Homo sapiens CAMK2B Calcium/calmodulin-dependent protein kinase type II subunit beta

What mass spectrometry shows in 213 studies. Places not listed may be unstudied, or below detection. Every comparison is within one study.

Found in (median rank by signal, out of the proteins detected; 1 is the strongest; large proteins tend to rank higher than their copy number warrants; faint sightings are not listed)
* temporal lobe — no. 49 of 3800 (1 study)
* occipital cortex — no. 60 of 3800 (1 study)
* dentate gyrus — no. 75 of 4900 (1 study)
* parietal cortex — no. 96 of 3700 (1 study)
* middle temporal gyrus — no. 99 of 3200 (1 study)
* sensorimotor cortex — no. 110 of 3200 (1 study)
* temporal cortex — no. 190 of 4800 (2 studies, 180 to 200)
* CA1 region of hippocampus — no. 200 of 5300 (1 study)
* hippocampus — no. 190 of 4100 (4 studies, 62 to 310)
* brain — no. 190 of 3200 (6 studies, 31 to 740)
* Purkinje cells — no. 200 of 3400 (1 study)
* cerebellum — no. 260 of 3700 (5 studies, 110 to 620)
* prefrontal cortex — no. 310 of 5000 (2 studies, 300 to 320)
* amygdala — no. 190 of 1700 (1 study)
* frontal cortex — no. 290 of 3700 (5 studies, 65 to 1500)
* premotor cortex — no. 300 of 3700 (1 study)
* entorhinal cortex — no. 350 of 4800 (1 study)
* iPSC-derived cortical neurons — no. 370 of 4600 (1 study)
* substantia nigra — no. 310 of 3200 (4 studies, 240 to 900)
* right atrium — no. 410 of 5200 (2 studies, 300 to 520)
* perirhinal cortex — no. 430 of 4900 (1 study)
* cerebral cortex — no. 420 of 4600 (6 studies, 69 to 4500)
* white matter — no. 310 of 2000 (6 studies, 110 to 990)
* left atrium — no. 520 of 5300 (1 study)
* left ventricle — no. 510 of 5000 (3 studies, 500 to 650)
* interventricular septum — no. 570 of 5400 (1 study)
* left atrial appendage — no. 370 of 2200 (1 study)
* dorsolateral prefrontal cortex — no. 440 of 2800 (1 study)
* skeletal muscle fibers — no. 410 of 2200 (7 studies, 160 to 610)
* right atrial appendage — no. 570 of 3900 (1 study)
* motor cortex — no. 500 of 3000 (1 study)
* pheochromocytoma cells — no. 620 of 3600 (1 study)
* olfactory bulb — no. 580 of 3000 (2 studies, 170 to 980)
* medulla oblongata — no. 570 of 2900 (1 study)
* heart left ventricle — no. 670 of 4000 (4 studies, 430 to 900)
* skeletal muscle — no. 500 of 2200 (15 studies, middle half 420 to 650)
* iPSC-derived neurons — no. 920 of 6900 (3 studies, 550 to 2500)
* high-grade glioma — no. 670 of 3500 (2 studies, 590 to 740)
* heart — no. 700 of 3500 (4 studies, 360 to 1500)
* spinal cord — no. 360 of 820 (1 study)
* appendix — no. 590 of 2000 (1 study)
* left ventricle myocardium — no. 690 of 2700 (2 studies, 440 to 930)
* type 2 skeletal muscle fibers — no. 590 of 1900 (1 study)
* seminal vesicle — no. 600 of 1800 (1 study)
* retina — no. 910 of 4100 (2 studies, 480 to 1300)
* type 1 skeletal muscle fibers — no. 640 of 1900 (1 study)
* cerebellar cortex — no. 510 of 1100 (2 studies, 480 to 540)
* striatum — no. 470 of 840 (1 study)
* sperm — no. 1300 of 5300 (2 studies, 1200 to 1400)
* cerebrospinal fluid — no. 630 of 1200 (8 studies, middle half 470 to 790)
* Merkel cell carcinoma xenograft tumor (Homo sapiens with Mus musculus) — no. 1900 of 11000 (1 study)
* iPSC-derived midbrain dopaminergic neurons — no. 1600 of 6800 (2 studies, 1200 to 1900)
* cerebellar white matter — no. 570 of 890 (1 study)
* glioblastoma tumor — no. 1100 of 3100 (1 study)
* iPSC-derived dopaminergic neurons — no. 1900 of 8800 (1 study)
* fibroblasts (Homo sapiens with Human betaherpesvirus 5) — no. 1700 of 6900 (1 study)
* myocardium — no. 1100 of 2800 (1 study)
* induced neurons — no. 1800 of 6900 (4 studies, 950 to 2900)
* head and neck squamous cell carcinoma tumor — no. 2100 of 9200 (1 study)
* anus — no. 1100 of 2600 (1 study)
* glioblastoma — no. 1500 of 4300 (4 studies, 750 to 3400)
* brainstem — no. 1400 of 4000 (1 study)
* midbrain organoids — no. 1600 of 4400 (2 studies, 820 to 2300)
* hippocampal graft (Homo sapiens with Mus musculus) — no. 2100 of 7600 (1 study)
* soleus muscle — no. 1600 of 4700 (2 studies, 910 to 2300)
* iPSC-derived macrophages — no. 2000 of 6400 (2 studies, 1700 to 2400)
* cardiac organoids — no. 1900 of 5200 (2 studies, 1800 to 2100)
* stem cell-derived cardiomyocyte aggregates — no. 1700 of 4000 (1 study)
* liver — no. 2200 of 6000 (5 studies, 1800 to 5000)
* 1321N1 cells — no. 2900 of 11000 (1 study)
* craniopharyngioma — no. 1800 of 3600 (1 study)
* pancreatic neuroendocrine neoplasm — no. 2500 of 7000 (1 study)
* cerebral organoids — no. 2300 of 5700 (4 studies, 620 to 2800)
* HEK293 Flp-In cells — no. 2900 of 8400 (1 study)
* Flp-In T-REx 293 cells — no. 2900 of 8300 (1 study)
* lymphoma cell lines — no. 3100 of 9100 (1 study)
* medulloblastoma tumor — no. 2900 of 8300 (1 study)
* pancreatic islets — no. 2400 of 5200 (2 studies, 2200 to 2600)
* fibroblasts — no. 2800 of 7000 (4 studies, 1900 to 4300)
* liver spheroids — no. 2600 of 5900 (1 study)
* frontal lobe — no. 1900 of 3000 (1 study)
* HFFF-TERT fibroblasts (Homo sapiens with Human betaherpesvirus 5) — no. 2700 of 6200 (1 study)
* cardiac microtissue — no. 2000 of 3300 (1 study)
* fibroblasts (Homo sapiens with Murine respirovirus) — no. 3100 of 7300 (1 study)
* iPSC-derived cardiomyocytes — no. 2900 of 6400 (4 studies, 1900 to 3400)
* AGS cells — no. 2600 of 5200 (2 studies, 2500 to 2700)
* 22Rv1 cells — no. 2900 of 6300 (2 studies, 1200 to 4700)
* Hs 578T cells — no. 2700 of 5500 (1 study)
* neurons — no. 2900 of 5800 (1 study)
* cortical organoids — no. 2700 of 4900 (3 studies, 140 to 3000)
* induced pluripotent stem cells — no. 3500 of 7800 (3 studies, 3200 to 3600)
* KCNR cells — no. 3800 of 8700 (1 study)
* medulloblastoma — no. 3700 of 7700 (2 studies, 2900 to 4500)
* hepatocytes — no. 2900 of 4700 (2 studies, 2700 to 3200)
* MAST109 cells — no. 4000 of 8700 (1 study)
* Flp-In 293 cells — no. 3900 of 7700 (1 study)
* CD4+ T cells — no. 4000 of 7700 (1 study)
* Mast97 cells — no. 4400 of 8700 (1 study)
* LNCaP cells — no. 3800 of 6500 (2 studies, 3300 to 4400)
* monocyte-derived macrophages — no. 3700 of 5800 (1 study)
* NCI-H660 cells — no. 4800 of 9500 (1 study)
* LS180 cells — no. 5100 of 11000 (1 study)
* HFFF-TERT fibroblasts (Homo sapiens with human cytomegalovirus) — no. 3800 of 5800 (1 study)
* differentiated neural progenitor cells — no. 3900 of 5900 (1 study)
* telencephalic organoids — no. 4000 of 5900 (1 study)
* VCaP cells — no. 4400 of 7100 (1 study)
* iPSC-derived neural cells — no. 4800 of 8300 (1 study)
* PC-3 cells — no. 4700 of 7900 (2 studies, 4000 to 5500)
* microglia — no. 4500 of 7200 (1 study)
* GSC456 glioblastoma stem cells — no. 4800 of 7000 (1 study)
* HCT116 cells — no. 6000 of 11000 (1 study)
* ARPE-19 cells — no. 5700 of 8300 (1 study)
* COR-L24 cells — no. 5800 of 8500 (1 study)
* MDA-MB-468 cells — no. 7000 of 11000 (1 study)

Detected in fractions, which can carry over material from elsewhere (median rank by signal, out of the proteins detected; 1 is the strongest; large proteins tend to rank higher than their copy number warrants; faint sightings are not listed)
* cerebral cortex, sarkosyl-insoluble fraction — no. 7 of 1800 (1 study)
* cerebral cortex, insoluble fraction — no. 23 of 1200 (1 study)
* middle frontal gyrus, membranes — no. 28 of 1700 (1 study)
* frontal cortex, sarkosyl-insoluble fraction — no. 40 of 1400 (2 studies, 14 to 67)
* cerebral cortex, synaptoneurosomes — no. 82 of 5400 (1 study)
* angular gyrus, sarkosyl-insoluble fraction — no. 120 of 7500 (1 study)
* cingulate gyrus, sarkosyl-insoluble fraction — no. 46 of 1100 (1 study)
* frontal cortex, extracellular matrix — no. 46 of 900 (1 study)
* brain, sarkosyl-insoluble fraction — no. 81 of 2500 (1 study)
* cerebral cortex, microvessels — no. 170 of 6100 (1 study)
* subventricular zone, extracellular matrix — no. 58 of 700 (1 study)
* cerebral cortex, synaptosomes — no. 74 of 840 (1 study)
* brain, extracellular matrix — no. 110 of 1200 (1 study)
* parietal cortex, extracellular matrix — no. 88 of 590 (1 study)
* brain white matter, myelin — no. 290 of 4600 (1 study)
* hippocampus, extracellular matrix — no. 98 of 500 (1 study)
* angular gyrus, Sarkosyl-soluble fraction — no. 340 of 4000 (1 study)
* hippocampus, extracellular vesicles — no. 240 of 870 (1 study)
* caudate nucleus, extracellular vesicles — no. 250 of 840 (1 study)
* retinal pigment epithelium, mitochondria-enriched fraction — no. 640 of 4100 (1 study)
* fetal cortex cerebroids, insoluble extracellular matrix fraction — no. 550 of 2500 (1 study)
* spinal cord, synaptoneurosomes — no. 1300 of 5500 (1 study)

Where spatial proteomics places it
* cytosol — NCI-H1975 cells

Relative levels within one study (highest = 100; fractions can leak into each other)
* HCC1187 cells 100, MCF7 cells 13, HCC1937 cells 12, BT-549 cells 12, down to HCC70 cells 10
* spinal cord 100, subplate 66, striatum 58, cerebellar white matter 53, down to cerebellar cortex 43
* SK-N-AS cells 100, CAL-33 cells 83, HEK293T cells 23, Jurkat cells 4
* NOMO-1 cells 100, K562 cells 55, MOLM-16 cells 41

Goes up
* 22Rv1 prostate cancer cells vs benign RWPE-1 cells, both in MEM, in human 22Rv1 prostate cancer cells vs human RWPE-1 benign prostate epithelial cells: 6x (n=3)
* day 70 vs day 0 of differentiation, in human cerebral organoids derived from stem cells: 2.2x (n=4)
* day 120 vs day 0 of differentiation, in human cerebral organoids derived from stem cells: 3x (n=4)
* cortical organoids (IDMA medium) vs undifferentiated iPSCs, in 10-week cortical organoids differentiated from human induced pluripotent stem cells vs human induced pluripotent stem cells (UCLiOO017-A-1 line): 36x (n=3)
* cortical organoids (BrainPhys medium) vs undifferentiated iPSCs, in 10-week cortical organoids differentiated from human induced pluripotent stem cells vs human induced pluripotent stem cells (UCLiOO017-A-1 line): 27x (n=3)
* 14 days of differentiation (PBS) vs undifferentiated, in human neural stem cells differentiated in culture for 14 days vs human neural stem cells in culture: quantified only in PBS (n=3)
* YRDC knockdown vs control knockdown, both in high threonine medium, in human GSC456 glioblastoma stem cells: 2x (n=4)
* 50 µM mitragynine (24 h) vs DMSO vehicle, in human HT-29 colorectal adenocarcinoma cells: 2.3x (n=5)
* Ngn2-induced neurons (18 days) vs hiPSCs, in human hiPSC-derived Ngn2-induced neurons vs human hiPSCs: 8.1x (n=2)
* day 4 vs day 0 of neuronal differentiation, in H9 human embryonic stem cells differentiating into induced neurons by NGN2 induction: 1.6x (n=2)
* day 6 vs day 0 of neuronal differentiation, in H9 human embryonic stem cells differentiating into induced neurons by NGN2 induction: 1.7x (n=2)
* day 8 vs day 0 of neuronal differentiation, in H9 human embryonic stem cells differentiating into induced neurons by NGN2 induction: 2x (n=2)
* day 10 vs day 0 of neuronal differentiation, in H9 human embryonic stem cells differentiating into induced neurons by NGN2 induction: 2.1x (n=2)
* day 12 vs day 0 of neuronal differentiation, in H9 human embryonic stem cells differentiating into induced neurons by NGN2 induction: 2.5x (n=2)
* day 15 vs day 9 of differentiation, in human iPSC-derived NGN2-induced glial-free excitatory neurons (igNeurons) differentiated from iPSCs: 1.8x (n=3)
* day 21 vs day 15 of differentiation, in human iPSC-derived NGN2-induced glial-free excitatory neurons (igNeurons) differentiated from iPSCs: 1.6x (n=3)
* day 7 of neuronal induction vs undifferentiated iPSCs, in human iPSC-derived cells carrying doxycycline-inducible NGN2, cultured feeder-free: 3.3x (n=3)
* day 14 of neuronal induction vs undifferentiated iPSCs, in human iPSC-derived cells carrying doxycycline-inducible NGN2, cultured feeder-free: 5x (n=3)
* day 60 vs day 5 of maturation, wild type, in human iPSC-derived cardiomyocytes: 7.1x (n=3)
* day 60 vs day 5 of maturation, cTnC D65A mutant, in human iPSC-derived cardiomyocytes: 11x (n=3)
* day 7 of differentiation vs day 0 iPSCs, in human Ff-I01 iPSCs differentiated into hepatocyte-like cells in 2D culture: 2.5x (n=3)
* day 9 of differentiation vs day 0 iPSCs, in human Ff-I01 iPSCs differentiated into hepatocyte-like cells in 2D culture: 3.7x (n=3)
* day 11 of differentiation vs day 0 iPSCs, in human Ff-I01 iPSCs differentiated into hepatocyte-like cells in 2D culture: 4.4x (n=3)
* day 13 of differentiation vs day 0 iPSCs, in human Ff-I01 iPSCs differentiated into hepatocyte-like cells in 2D culture: 5x (n=3)
* day 21 of differentiation vs day 0 iPSCs, in human Ff-I01 iPSCs differentiated into hepatocyte-like cells in 2D culture: 3x (n=3)
* differentiation day 3 (72 h) vs proliferating myoblasts (day -1), in immortalized human KM155C25 skeletal muscle satellite cells: 2.4x (n=3)
* differentiation day 4 (96 h) vs proliferating myoblasts (day -1), in immortalized human KM155C25 skeletal muscle satellite cells: 4.8x (n=3)
* LNCaP prostate cancer cells vs benign RWPE-1 cells, both in MEM, in human LNCaP prostate cancer cells vs human RWPE-1 benign prostate epithelial cells: 3.6x (n=3)
* IGF1 supplementation vs none, day 5 of differentiation, in primary human myotubes differentiated in culture from skeletal muscle myoblasts in serum-free medium: 4.7x (n=4)
* IGF1 supplementation vs none, day 7 of differentiation, in primary human myotubes differentiated in culture from skeletal muscle myoblasts in serum-free medium: 4.2x (n=4)
* IGF1 supplementation vs none, day 8 of differentiation, in primary human myotubes differentiated in culture from skeletal muscle myoblasts in serum-free medium: 2.9x (n=4)
* IGF1 supplementation vs none, day 9 of differentiation, in primary human myotubes differentiated in culture from skeletal muscle myoblasts in serum-free medium: 4.9x (n=4); this study has 2 more such comparisons
* day 120 vs day 40 in hSYN1::dTomato+ neurons, in hSYN1::dTomato-positive cells FACS-sorted from telencephalic organoids grown from human H9 dual reporter stem cells: 1.5x (n=3)
* PC3 prostate cancer cells vs benign RWPE-1 cells, both in MEM, in human PC3 prostate cancer cells vs human RWPE-1 benign prostate epithelial cells: 9.3x (n=3)
* HFrEF without right ventricular dysfunction vs non-failing donor hearts, in right ventricular myocardium of human hearts: 3.3x (n=10)
* HFrEF with right ventricular dysfunction vs non-failing donor hearts, in right ventricular myocardium of human hearts: 3x (n=10)
* day 60 vs day 40, in intact dorsal forebrain-enriched telencephalic organoids grown from human H9 embryonic stem cells: 1.8x (n=3)
* day 90 vs day 60, in intact dorsal forebrain-enriched telencephalic organoids grown from human H9 embryonic stem cells: 2.8x (n=3)
* Sertoli cell only syndrome vs obstructive azoospermia with normal spermatogenesis, in formalin-fixed paraffin-embedded testis biopsies from men with azoospermia: 2.7x (n=9)

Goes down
* HIV-1 and SARS-CoV-2 co-infection vs mock, in primary human brain astrocytes cultured from healthy cortical tissue: 1.7x (n=3)
* subarachnoid hemorrhage vs control, in cerebrospinal fluid from human patients: 2.5x (n=4)
* 10 mM FAC with copper vs untreated, in human Huh7 hepatoma cells: 1.6x (n=4)
* hepatocellular carcinoma tumor vs adjacent non-tumor tissue, in liver tissue from patients with hepatocellular carcinoma: 1.8x (n=124)
* 10 nM R1881 vs ethanol vehicle, in human LNCaP cells grown in charcoal-stripped serum medium: 1.5x (n=3)
* TGF-β1 (10 days) vs untreated, in human MCF10A cells: 2.4x (n=2)
* tamoxifen-resistant (TAMR) vs parental, both serum-starved and unstimulated, in human MCF7 breast cancer cells: 2.3x (n=3)
* tamoxifen-resistant (TAMR) cells with 4-hydroxytamoxifen vs parental cells in normal medium, in human MCF7 breast cancer cells: 3.1x (n=3)

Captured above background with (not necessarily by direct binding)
* 2'MOE phosphorothioate SSO pull-down vs beads alone, in streptavidin bead pull-downs from lysates of differentiated human KM571 muscle cells: quantified only in 2'MOE SSO (n=3)

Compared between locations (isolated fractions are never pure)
* extracellular vesicles vs input CSF, in Homo sapiens cerebrospinal fluid: 2x higher (n=2, technical repeats)
* hSYN1::dTomato+ neurons vs SOX2::EGFP+ progenitors at day 40, in Homo sapiens: 4.5x higher (n=3)
* hSYN1::dTomato+ neurons vs SOX2::EGFP+ progenitors at day 60, in Homo sapiens: 3.5x higher (n=3)
* hSYN1::dTomato+ neurons vs SOX2::EGFP+ progenitors at day 90, in Homo sapiens: 5.3x higher (n=3)
* hSYN1::dTomato+ neurons vs SOX2::EGFP+ progenitors at day 120, in Homo sapiens: 5.2x higher (n=3)
* islets vs exocrine tissue, non-pregnant, in Homo sapiens: quantified only in islet control (n=6)
* spinal cord vs cerebral cortex, in formalin-fixed paraffin-embedded mid-gestation human fetal brain tissue (14-16 gestational weeks): 2.1x higher (n=6)
* white matter vs cortex in control brain, in laser-microdissected formalin-fixed post-mortem human brain tissue: 1.6x lower (n=3)

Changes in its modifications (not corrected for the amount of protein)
* S276 phosphorylation (Q13554): 10% serum (10 min) vs untreated, in human BT-474 cells: 1.7x lower (n=4)
* S276 phosphorylation (Q13554): 10% serum (10 min) vs untreated, in human cardiac myocytes (HCM) in culture: 2.4x higher (n=4)
* S280 phosphorylation (Q13554): 10% serum (10 min) vs untreated, in human BT-474 cells: 2.8x lower (n=4)
* S280 phosphorylation (Q13554): 10% serum (10 min) vs untreated, in human cardiac myocytes (HCM) in culture: 1.6x lower (n=4)
* S280 phosphorylation (Q13554): 10% serum (10 min) vs untreated, in human DLD-1 cells: 1.7x lower (n=4)
* S280 phosphorylation (Q13554): 10% serum (10 min) vs untreated, in human ML-1 cells: 3.4x lower (n=4)
* S367 phosphorylation (Q13554): brigatinib (2.5 µM, 24 h) vs untreated, in human OVCAR-8 ovarian cancer cells: 1.4x lower (n=3)
* S423 phosphorylation (Q13554): 10% serum (10 min) vs untreated, in human BT-474 cells: 1.6x lower (n=4)
* S456 phosphorylation (Q13554): advanced heart failure vs non-failing control, in left ventricle myocardium of adult humans: 3.7x lower (n=8)
* S461 phosphorylation (Q13554): advanced heart failure vs non-failing control, in left ventricle myocardium of adult humans: 2.2x lower (n=8)
* S499 phosphorylation (Q13554): 10% serum (10 min) vs untreated, in human BT-474 cells: 2.1x lower (n=4)
* S522 phosphorylation (Q13554): 10% serum (10 min) vs untreated, in human BT-474 cells: 2.6x higher (n=4)
* T307 phosphorylation (Q13554): 10% serum (10 min) vs untreated, in human DLD-1 cells: 2.2x lower (n=4)
* T311 phosphorylation (Q13554): 10% serum (10 min) vs untreated, in human BT-474 cells: 4.9x lower (n=4)
* T311 phosphorylation (Q13554): 10% serum (10 min) vs untreated, in human DLD-1 cells: 5.1x lower (n=4)